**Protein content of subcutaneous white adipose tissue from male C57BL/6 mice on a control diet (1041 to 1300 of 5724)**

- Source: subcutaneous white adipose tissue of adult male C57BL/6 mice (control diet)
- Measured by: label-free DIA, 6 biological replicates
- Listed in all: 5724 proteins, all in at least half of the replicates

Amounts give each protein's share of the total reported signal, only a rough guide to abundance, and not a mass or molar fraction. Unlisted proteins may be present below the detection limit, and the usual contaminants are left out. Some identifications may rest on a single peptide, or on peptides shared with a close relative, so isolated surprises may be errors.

gene,amount (%),found_in
Hmgcs2,0.012,6/6
Tmsb10,0.012,6/6
Fdx1,0.012,6/6
Sqor,0.012,6/6
Klkb1,0.012,6/6
P01644,0.012,6/6
Ubqln1,0.012,6/6
Crat,0.012,6/6
Tpm3,0.012,6/6
Arsa,0.012,6/6
Ak1,0.012,6/6
Gm2a,0.012,6/6
Cluh,0.012,6/6
Tdrd1,0.012,6/6
Smim1,0.012,6/6
Ufd1,0.012,6/6
Maob,0.012,6/6
Erlin2,0.012,6/6
Ndufb3,0.012,6/6
Vps4b,0.012,6/6
Ndrg1,0.012,6/6
Tmem120a,0.012,6/6
Lrpap1,0.012,6/6
Hnrnpl,0.012,6/6
Rps6ka3,0.012,6/6
Ptpn11,0.012,6/6
Ahsa1,0.012,6/6
Dynll1,0.012,6/6
Clic1,0.012,6/6
Eif2s3y,0.012,6/6
Mtatp8,0.012,6/6
Nedd4l,0.012,6/6
Apoc3,0.012,6/6
Arcn1,0.012,6/6
Ly6a,0.012,6/6
Iars2,0.012,6/6
Hnrnpf,0.012,6/6
P01798,0.012,6/6
Ndufa8,0.012,6/6
Fcgrt,0.012,6/6
Rps10,0.012,6/6
Hcls1,0.012,6/6
Ppp1ca,0.012,6/6
Ahcyl2,0.012,6/6
Galk2,0.012,6/6
Acad10,0.012,6/6
Nsdhl,0.012,6/6
Ddb1,0.012,6/6
Tmpo,0.011,6/6
Lpcat3,0.011,6/6
Dennd6a,0.011,6/6
Syngr2,0.011,6/6
Gys1,0.011,6/6
Rplp2,0.011,6/6
Hnrnpa3,0.011,6/6
Cltb,0.011,6/6
Plin3,0.011,6/6
Sugt1,0.011,6/6
Itih1,0.011,6/6
Ptms,0.011,6/6
Nt5c,0.011,6/6
Nqo2,0.011,6/6
Tmed4,0.011,6/6
Plpbp,0.011,6/6
Snx12,0.011,6/6
Bphl,0.011,6/6
Tax1bp3,0.011,6/6
Myl11,0.011,6/6
Akr1b7,0.011,6/6
Sh3glb1,0.011,6/6
Bmp1,0.011,6/6
Nomo1,0.011,6/6
Septin9,0.011,6/6
Eprs1,0.011,6/6
Fermt3,0.011,6/6
Septin11,0.011,6/6
Clec3b,0.011,6/6
Itgb2,0.011,6/6
Psmc2,0.011,6/6
Derl1,0.011,6/6
Gstt2,0.011,6/6
Cox5b,0.011,6/6
Ssr4,0.011,6/6
Sec22b,0.011,6/6
Pdlim5,0.011,6/6
Ppp2r5a,0.011,6/6
Trappc4,0.011,6/6
Add3,0.011,6/6
Samm50,0.011,6/6
Tpt1,0.011,6/6
Cd47,0.011,6/6
Cast,0.011,6/6
Atp6v0d1,0.011,6/6
Gyg1,0.011,6/6
Fahd2a,0.011,6/6
Rhog,0.011,6/6
Ces2e,0.011,6/6
Psmc1,0.011,6/6
Stat1,0.011,6/6
Aars1,0.011,6/6
Niban1,0.011,6/6
Timm50,0.011,6/6
Dbnl,0.011,6/6
Tspo,0.011,6/6
Matn4,0.011,6/6
Clybl,0.011,6/6
Trim28,0.011,6/6
Ptgr3,0.011,6/6
Vars1,0.011,6/6
Atp1a2,0.011,6/6
Snd1,0.011,6/6
Chmp4b,0.011,6/6
Hebp1,0.011,6/6
Rpl34,0.011,6/6
Ostf1,0.011,6/6
Rala,0.011,6/6
Npepps,0.011,6/6
Nagk,0.011,6/6
Hspa4l,0.011,6/6
Ap2b1,0.011,6/6
Crk,0.011,6/6
Ap3b1,0.01,6/6
Qars1,0.01,6/6
Cpne1,0.01,6/6
Psmd5,0.01,6/6
Psmd9,0.01,6/6
Actbl2,0.01,6/6
Psmd6,0.01,6/6
Cygb,0.01,6/6
Apeh,0.01,6/6
Cd209d,0.01,6/6
Ly6c1,0.01,6/6
Ndufa9,0.01,6/6
Ubxn1,0.01,6/6
Appl1,0.01,6/6
Prkaca,0.01,6/6
Ufm1,0.01,6/6
Mlf1,0.01,5/6
C5,0.01,6/6
Nedd8,0.01,6/6
Alox15,0.01,6/6
Lman1,0.01,6/6
Eif3k,0.01,6/6
Lrpprc,0.01,6/6
Lyve1,0.01,6/6
Psma2,0.01,6/6
Rpl36,0.01,6/6
Col3a1,0.01,6/6
Stt3a,0.01,6/6
Tln2,0.01,6/6
Rab6a,0.01,6/6
Apool,0.01,6/6
Akr7a2,0.01,6/6
Hook2,0.01,6/6
Lrrc17,0.01,6/6
Mdp1,0.01,6/6
Ermp1,0.01,6/6
Txndc12,0.01,6/6
Ttll12,0.01,6/6
Nln,0.01,6/6
Ppic,0.01,6/6
Uap1,0.01,6/6
Ufc1,0.01,6/6
Nutf2,0.0099,6/6
Enpep,0.0099,6/6
Asah1,0.0099,6/6
Apex1,0.0099,6/6
Psmb5,0.0098,6/6
Lpxn,0.0098,6/6
Sec13,0.0098,6/6
Sigmar1,0.0098,6/6
Vps13c,0.0098,6/6
Ppp3ca,0.0098,6/6
Dcakd,0.0098,6/6
Rpl10a,0.0098,6/6
Snrpe,0.0098,6/6
Rpl23a,0.0098,6/6
Psmd1,0.0098,6/6
Aox3,0.0098,6/6
Mesd,0.0098,6/6
Bckdha,0.0097,6/6
Ceacam10,0.0097,4/6
Usp9x,0.0097,6/6
Pate4,0.0097,5/6
Hars1,0.0097,6/6
Pgm2,0.0097,6/6
Aprt,0.0097,6/6
Lactb2,0.0097,6/6
Carhsp1,0.0097,6/6
Siglec1,0.0097,6/6
Oxsr1,0.0096,6/6
Sh3gl1,0.0096,6/6
Vcan,0.0096,6/6
Aldh7a1,0.0096,6/6
Glod4,0.0096,6/6
Aip,0.0096,6/6
Dctn1,0.0096,6/6
Gnai3,0.0096,6/6
Gbp2,0.0096,6/6
Nhsl2,0.0096,6/6
Npm1,0.0096,6/6
Eif4ebp1,0.0095,6/6
Sec11a,0.0095,6/6
Farsb,0.0095,6/6
Gnas,0.0095,6/6
Gss,0.0095,6/6
Wasf2,0.0095,6/6
Cox7c,0.0095,4/6
Ptgr2,0.0095,6/6
Acad9,0.0095,6/6
Actn3,0.0095,6/6
Srl,0.0094,5/6
Skp1,0.0094,6/6
Cryz,0.0094,6/6
Prps1,0.0094,6/6
Dhrs4,0.0094,6/6
C9,0.0093,6/6
Lmnb1,0.0093,6/6
Rab21,0.0093,6/6
Eif3f,0.0093,6/6
H2-Q10,0.0093,6/6
Suclg2,0.0093,6/6
Scara5,0.0093,6/6
Dpp3,0.0093,6/6
Ilk,0.0092,6/6
Myg1,0.0092,6/6
Sec61a1,0.0092,6/6
Pck2,0.0092,6/6
Ppp2r2a,0.0092,6/6
Apip,0.0092,6/6
Lpp,0.0092,6/6
Gfus,0.0092,6/6
Ctsh,0.0092,6/6
Cops3,0.0092,6/6
Paics,0.0092,6/6
Macroh2a1,0.0092,6/6
Hgs,0.0091,6/6
Gng2,0.0091,6/6
Xpnpep1,0.0091,6/6
Uqcrb,0.0091,6/6
Qki,0.0091,6/6
Acot13,0.0091,6/6
Etf1,0.0091,6/6
Tars3,0.0091,6/6
Abhd12,0.0091,6/6
Apaf1,0.0091,6/6
Sdhc,0.0091,6/6
Vta1,0.0091,6/6
Acp5,0.0091,6/6
Dad1,0.0091,6/6
Alox5ap,0.0091,6/6
Myh4,0.0091,6/6
Adpgk,0.0091,6/6
Cryab,0.0091,6/6
Pmpcb,0.0091,6/6
Rbmx,0.009,6/6
Ighv1-62-3/Ighv1-72,0.009,6/6
Ptprc,0.009,6/6
Ttc38,0.009,6/6
Itih2,0.009,6/6